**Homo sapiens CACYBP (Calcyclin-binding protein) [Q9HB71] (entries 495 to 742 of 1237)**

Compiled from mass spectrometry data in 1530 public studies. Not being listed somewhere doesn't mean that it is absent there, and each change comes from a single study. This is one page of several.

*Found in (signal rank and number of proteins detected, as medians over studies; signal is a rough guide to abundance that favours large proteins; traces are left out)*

bile: rank 510 of 2000 (2 studies, 450 to 580)
HEK293T cells (Homo sapiens with Severe acute respiratory syndrome coronavirus 2): rank 830 of 5200 (1 study)
jejunal enteroids: rank 940 of 6700 (1 study)
neuroepithelial stem cells: rank 650 of 3200 (1 study)
DU145 cells: rank 910 of 6200 (2 studies, 360 to 1500)
induced neurons: rank 880 of 5900 (5 studies, 650 to 1600)
HCC38 cells: rank 360 of 960 (1 study)
diffuse intrinsic pontine glioma cells: rank 590 of 2600 (1 study)
HFF-1 cells (Homo sapiens with Human betaherpesvirus 5): rank 830 of 5100 (1 study)
cerebral cortex: rank 870 of 5500 (5 studies, 610 to 980)
PC-3 and PC-3M cells: rank 600 of 2600 (1 study)
TIG-3 cells: rank 960 of 6700 (1 study)
IMR-90 cells: rank 1000 of 7500 (1 study)
hippocampal graft (Homo sapiens with Mus musculus): rank 1000 of 7600 (1 study)
internal thoracic artery endothelial cells: rank 650 of 3000 (1 study)
brain endothelial cells: rank 1100 of 8500 (1 study)
EGI-1 cells: rank 900 of 5800 (1 study)
ACH-3P cells: rank 600 of 2600 (1 study)
giant cell tumor of bone cells: rank 1000 of 7000 (1 study)
skin organoid epidermis: rank 1000 of 7100 (1 study)
myoblasts: rank 610 of 2700 (2 studies, 460 to 770)
THP-1 cells (Homo sapiens with Mycobacterium marinum): rank 660 of 3100 (1 study)
prefrontal cortex: rank 480 of 1600 (3 studies, 340 to 970)
HPAC cells: rank 590 of 2400 (3 studies, 240 to 900)
iPSC-derived cortical neurons: rank 890 of 5500 (2 studies, 620 to 1200)
lentoid bodies: rank 1100 of 8700 (1 study)
nasal epithelium ALI culture: rank 790 of 4300 (1 study)
skin-derived mast cells: rank 770 of 4100 (1 study)
MRC-5 cells (Homo sapiens with Simian adenovirus Y25 with Severe acute respiratory syndrome coronavirus 2): rank 930 of 5900 (1 study)
hTERT-BJ-5ta fibroblasts: rank 580 of 2300 (1 study)
SNU-423 cells: rank 980 of 6600 (1 study)
bone marrow stromal stem cells: rank 740 of 3700 (1 study)
cancer-associated fibroblasts: rank 990 of 6700 (2 studies, 730 to 1300)
perirhinal cortex: rank 850 of 4900 (1 study)
bladder cancer cell lines: rank 850 of 4900 (1 study)
BPH1 cells: rank 480 of 1600 (1 study)
glioblastoma: rank 730 of 3600 (7 studies, 280 to 2000)
mesenchymal stem cells: rank 970 of 6300 (3 studies, 670 to 1200)
Hep3B2.1-7 cells: rank 990 of 6600 (1 study)
pelvis: rank 900 of 5400 (1 study)
kidney organoids: rank 760 of 3800 (2 studies, 550 to 970)
NCI-H23 cells: rank 900 of 5400 (2 studies, 690 to 1100)
hTERT RPE-1 cells: rank 1000 of 7100 (3 studies, 370 to 1200)
HFFF2 cells: rank 1000 of 6700 (1 study)
differentiated SH-SY5Y cells: rank 450 of 1300 (1 study)
bronchial epithelial cells (Homo sapiens with Severe acute respiratory syndrome-related coronavirus): rank 910 of 5400 (1 study)
UPMM2 cells: rank 680 of 3000 (1 study)
regulatory T cells: rank 690 of 3100 (1 study)
HMC3 cells: rank 1100 of 8100 (2 studies, 190 to 2000)
gingival fibroblasts (Homo sapiens with Human alphaherpesvirus 1): rank 900 of 5200 (1 study)
Hs68 cells: rank 430 of 1200 (1 study)
NCI-H929 cells: rank 1200 of 8500 (1 study)
Merkel cell carcinoma xenograft tumor (Homo sapiens with Mus musculus): rank 1300 of 11000 (1 study)
oocytes: rank 550 of 1900 (1 study)
vertebra bone marrow: rank 930 of 5400 (1 study)
monocyte-derived dendritic cells: rank 580 of 2100 (1 study)
CuFi-5 cells: rank 770 of 3700 (1 study)
MEG-01 cells: rank 1100 of 7300 (2 studies, 910 to 1300)
acute myeloid leukemia cells: rank 830 of 4300 (1 study)
enteroids: rank 1000 of 6300 (1 study)
temporal lobe: rank 780 of 3800 (1 study)
vertebra: rank 960 of 5700 (1 study)
occipital cortex: rank 790 of 3800 (1 study)
parietal cortex: rank 780 of 3700 (1 study)
3D bone model: rank 740 of 3300 (1 study)
CD3+ T cells: rank 720 of 3100 (1 study)
astrocytes: rank 810 of 4000 (3 studies, 510 to 1800)
nasal epithelium ALI culture (Homo sapiens with Severe acute respiratory syndrome coronavirus 2): rank 850 of 4300 (1 study)
CD4+CCR6+ T cells: rank 910 of 5000 (1 study)
3D intestinal model: rank 420 of 1100 (1 study)
tumor interstitial fluid: rank 620 of 2200 (1 study)
AML cells: rank 1000 of 5800 (4 studies, 230 to 1500)
differentiated neurons: rank 740 of 3200 (1 study)
bone marrow mesenchymal progenitor cells: rank 780 of 3500 (1 study)
RERF-LC-KJ cells: rank 760 of 3300 (1 study)
HSMM-C3 cells: rank 850 of 4100 (1 study)
glioblastoma tumor: rank 750 of 3100 (1 study)
myoblasts (Homo sapiens with Zika virus): rank 770 of 3300 (1 study)
substantia nigra: rank 770 of 3200 (4 studies, 480 to 820)
dermal fibroblasts: rank 1000 of 5300 (10 studies, middle half 840 to 1200)
iPS cells: rank 790 of 3400 (5 studies, 280 to 930)
CD8+ T cell clones: rank 730 of 2800 (1 study)
epidermis of skin equivalent: rank 820 of 3700 (1 study)
brain: rank 960 of 4900 (4 studies, 340 to 2400)
bone marrow reticulocytes: rank 570 of 1700 (1 study)
breast: rank 1100 of 5900 (3 studies, 760 to 1800)
OMM2.5 cells: rank 800 of 3400 (1 study)
iPSC-derived macrophages: rank 940 of 4500 (4 studies, 760 to 990)
hippocampus: rank 900 of 4100 (4 studies, 400 to 1000)
iPSC-derived podocytes: rank 820 of 3400 (1 study)
platelets: rank 810 of 3300 (6 studies, 510 to 1700)
CD8+ T cells: rank 690 of 2400 (4 studies, 460 to 840)
SNU-475 cells: rank 450 of 1000 (1 study)
WI-38 cells: rank 710 of 2500 (1 study)
DKFZ-BT66 cells: rank 1100 of 5700 (1 study)
HGEK-16 gingival keratinocytes (Homo sapiens with Aggregatibacter aphrophilus): rank 820 of 3300 (1 study)
HGEK-16 gingival keratinocytes: rank 790 of 3100 (1 study)
HSC-6 cells: rank 820 of 3200 (1 study)
dentate gyrus: rank 1000 of 4900 (1 study)
SCC-25 cells: rank 830 of 3300 (1 study)
foreskin fibroblasts: rank 790 of 3000 (3 studies, 700 to 900)
iPSC-derived neuronal cells: rank 1300 of 7600 (1 study)
macrophages: rank 880 of 3600 (2 studies, 680 to 1100)
skeletal muscle myotubes: rank 860 of 3400 (2 studies, 730 to 980)
SiHa cells: rank 560 of 1400 (1 study)
prostate cancer organoids: rank 1200 of 7100 (1 study)
HEL cells: rank 1100 of 5500 (1 study)
conventional CD4+ T cells: rank 800 of 3000 (1 study)
cerebellum: rank 900 of 3700 (5 studies, 750 to 1100)
glioblastoma primary cells: rank 840 of 3200 (1 study)
cardiac endothelial cells: rank 1400 of 8400 (1 study)
colorectal tumor: rank 950 of 4000 (5 studies, 640 to 1200)
monocytes: rank 800 of 2900 (4 studies, 560 to 1100)
pancreatic duct-like organoids: rank 1100 of 5200 (2 studies, 740 to 1400)
MDA-MB-231-LM2 cells: rank 1100 of 5600 (1 study)
ovary: rank 900 of 3600 (2 studies, 780 to 1000)
skin fibroblasts: rank 950 of 3900 (8 studies, middle half 690 to 1200)
tumor-associated macrophages: rank 1000 of 4700 (2 studies, 580 to 1500)
kidney endothelial cells: rank 1400 of 8500 (1 study)
iPSC-derived microglia: rank 1100 of 4800 (4 studies, 760 to 1800)
endometrium: rank 960 of 4000 (1 study)
esophagus: rank 890 of 3400 (5 studies, 680 to 1400)
ovarian carcinoma: rank 1000 of 4400 (1 study)
retina: rank 980 of 4100 (2 studies, 750 to 1200)
HGEK-16 gingival keratinocytes (Homo sapiens with Aggregatibacter aphrophilus with Aggregatibacter actinomycetemcomitans): rank 880 of 3300 (1 study)
neutrophils: rank 830 of 2900 (5 studies, 250 to 1100)
Huh7 cells (Homo sapiens with Dengue virus): rank 660 of 1800 (1 study)
lung tumor: rank 1100 of 4700 (5 studies, 530 to 1600)
myotubes: rank 780 of 2500 (3 studies, 440 to 1200)
H1975 cells: rank 850 of 3000 (1 study)
EBC-1 cells: rank 1100 of 5000 (2 studies)
intestinal organoid monolayers (Homo sapiens with microbial community): rank 1200 of 6300 (1 study)
liver metastasis: rank 1300 of 7000 (1 study)
lung endothelial cells: rank 1400 of 8500 (1 study)
SiHa cells (Homo sapiens with Human papillomavirus type 16): rank 980 of 3900 (1 study)
breast tumor: rank 950 of 3700 (6 studies, 370 to 2600)
monocytes (Homo sapiens with Zika virus): rank 840 of 2800 (1 study)
OMM2.3 cells: rank 910 of 3300 (1 study)
stem cell-derived islets: rank 1100 of 4700 (1 study)
kidney cortex: rank 1100 of 4600 (2 studies, 990 to 1200)
monocyte-derived macrophages: rank 990 of 3900 (10 studies, middle half 750 to 1500)
pancreatic tumor: rank 1100 of 5100 (4 studies, 790 to 1300)
stem cell-derived cardiomyocyte aggregates: rank 1000 of 4000 (1 study)
bone marrow mesenchymal stem cells: rank 1000 of 4000 (3 studies, 390 to 1400)
naive B cells: rank 920 of 3300 (2 studies, 890 to 960)
colon organoids: rank 940 of 3300 (3 studies, 830 to 1100)
hepatocyte-like cells: rank 930 of 3300 (1 study)
cardiac fibroblasts: rank 920 of 3200 (2 studies, 690 to 1100)
chronic lymphocytic leukemia cells: rank 1000 of 3800 (3 studies, 840 to 1000)
ascending colon: rank 770 of 2300 (1 study)
thymus: rank 900 of 3100 (1 study)
melanoma: rank 1400 of 7300 (3 studies, 380 to 1900)
dermal microvascular endothelial cells: rank 1300 of 6700 (2 studies, 520 to 2200)
mesangial cells: rank 1400 of 6800 (1 study)
air-liquid interface bronchial epithelial cultures (Homo sapiens with Rhinovirus C): rank 720 of 1900 (1 study)
skull: rank 1100 of 4200 (2 studies, 1000 to 1100)
H292 cells: rank 680 of 1700 (1 study)
olfactory bulb: rank 920 of 3000 (2 studies, 800 to 1000)
breast cell lines: rank 820 of 2300 (1 study)
3D intestinal model (Homo sapiens with Entamoeba histolytica): rank 590 of 1200 (1 study)
exocrine pancreas parenchyma: rank 1300 of 5900 (1 study)
iPSC-derived cardiomyocytes: rank 1200 of 4600 (8 studies, middle half 570 to 1300)
urinary bladder: rank 940 of 3100 (2 studies, 680 to 1200)
mammary xenograft tumor (Homo sapiens with Mus musculus): rank 1500 of 8100 (1 study)
CA1 region of hippocampus: rank 1200 of 5300 (1 study)
medial ganglionic eminence: rank 480 of 760 (1 study)
RT-112 cells: rank 880 of 2600 (2 studies, 400 to 1300)
stratum corneum: rank 1000 of 3500 (1 study)
pancreatic stroma: rank 1300 of 5300 (1 study)
colorectal adenoma: rank 1400 of 6300 (2 studies, 1200 to 1500)
colon goblet cells: rank 1400 of 6800 (1 study)
adipose-derived stem cells: rank 970 of 3100 (1 study)
HGEK-16 gingival keratinocytes (Homo sapiens with Aggregatibacter actinomycetemcomitans): rank 1000 of 3300 (1 study)
semen: rank 750 of 1800 (1 study)
olfactory neuroepithelial cells: rank 960 of 2900 (1 study)
RH36 cells: rank 1200 of 4300 (1 study)
alveolar type 2 epithelial cells: rank 900 of 2600 (1 study)
1411H cells: rank 810 of 2100 (1 study)
iPSC-derived endothelial cells: rank 1500 of 6700 (1 study)
myocardium: rank 1400 of 6000 (1 study)
LGG275 astrocytoma cells: rank 1300 of 5300 (1 study)
amniotic fluid cells: rank 930 of 2700 (1 study)
pelvis bone marrow: rank 1300 of 5500 (1 study)
K029A cells: rank 1500 of 6600 (1 study)
blood platelets: rank 920 of 2600 (4 studies, 590 to 1800)
liver endothelial cells: rank 1700 of 8400 (1 study)
circulating osteoprogenitor cells: rank 970 of 2900 (1 study)
prostate tumor xenograft: rank 700 of 1500 (1 study)
anterior lens capsule: rank 1300 of 5500 (1 study)
cerebellar cortex: rank 700 of 1500 (1 study)
tumor: rank 1400 of 6200 (1 study)
kidney: rank 1000 of 3200 (7 studies, 850 to 2500)
colon: rank 1200 of 4300 (8 studies, middle half 980 to 1600)
neural retina: rank 530 of 810 (1 study)
pluripotent stem cell-derived neurons: rank 1200 of 4100 (1 study)
Purkinje cells: rank 1100 of 3400 (1 study)
adrenal medulla: rank 920 of 2400 (1 study)
articular chondrocytes: rank 1600 of 7200 (1 study)
high-grade glioma: rank 1100 of 3500 (2 studies)
endothelial colony forming cells: rank 1700 of 8300 (1 study)
white matter: rank 1100 of 3100 (4 studies, 800 to 1400)
blood neutrophils: rank 1200 of 3800 (9 studies, middle half 1100 to 1600)
seminal plasma: rank 530 of 780 (1 study)
paraganglioma: rank 1100 of 3500 (1 study)
right ventricle myocardium: rank 980 of 2600 (1 study)
gastric tumor tissue: rank 740 of 1500 (1 study)
BT12 cells: rank 940 of 2400 (1 study)
HFF-1 cells (Homo sapiens with Monkeypox virus): rank 1100 of 3000 (1 study)
sonicate fluid: rank 1000 of 2700 (1 study)
appendix: rank 870 of 2000 (1 study)
MCF7-TR cells: rank 1100 of 3100 (1 study)
granulosa cells: rank 1200 of 4000 (4 studies, 880 to 1500)
heart left ventricle: rank 1600 of 6800 (2 studies, 1500 to 1800)
hepatic stellate cells: rank 1600 of 6400 (1 study)
osteoblasts: rank 1600 of 7100 (1 study)
lung: rank 1100 of 3200 (10 studies, middle half 540 to 1400)
umbilical cord blood: rank 920 of 2200 (1 study)
pancreatic tumor epithelium: rank 1100 of 3200 (1 study)
pancreas: rank 1600 of 6200 (3 studies, 520 to 2200)
coronary artery: rank 590 of 880 (1 study)
pancreatic ductal adenocarcinoma cells: rank 760 of 1400 (1 study)
bone marrow stromal cells: rank 1100 of 2800 (2 studies, 830 to 1300)
pancreatic islets: rank 1400 of 4700 (3 studies, 1400 to 2100)
olfactory mucosa: rank 1200 of 3300 (1 study)
jejunal mucosa: rank 1600 of 6400 (1 study)
PEO1 cells: rank 1600 of 6300 (1 study)
gastric tumor tissue immune cells: rank 820 of 1600 (1 study)
tonsil: rank 1200 of 3600 (2 studies, 810 to 1600)
seminal vesicle: rank 870 of 1800 (1 study)
synovial fibroblasts: rank 1600 of 6000 (1 study)
sputum: rank 1000 of 2600 (1 study)
ventricular zone: rank 1100 of 2600 (1 study)
nasal mucosa: rank 1300 of 4000 (1 study)
astrocytes (Homo sapiens with Severe acute respiratory syndrome coronavirus 2): rank 1600 of 5600 (1 study)
cardiac microtissue: rank 1200 of 3300 (1 study)
endometrial stromal cells: rank 750 of 1300 (1 study)
trigeminal ganglion: rank 1000 of 2300 (1 study)
coronary artery smooth muscle cells: rank 1300 of 3600 (2 studies, 1200 to 1400)
transplanted colon organoids: rank 1500 of 4700 (1 study)
astrocytes (Homo sapiens with Human immunodeficiency virus 1 with Severe acute respiratory syndrome coronavirus 2): rank 1600 of 5600 (1 study)
right atrium: rank 1600 of 5200 (2 studies, 1400 to 1700)
cytotrophoblast progenitor cells: rank 1200 of 2900 (1 study)
liver spheroids: rank 1700 of 5900 (1 study)
cardiac organoids: rank 1600 of 5200 (2 studies, 1000 to 2100)
Tig120 fibroblasts: rank 1300 of 3500 (1 study)
ileum: rank 1300 of 3500 (1 study)
D283 Med cells: rank 2100 of 9600 (1 study)
anus: rank 1100 of 2600 (1 study)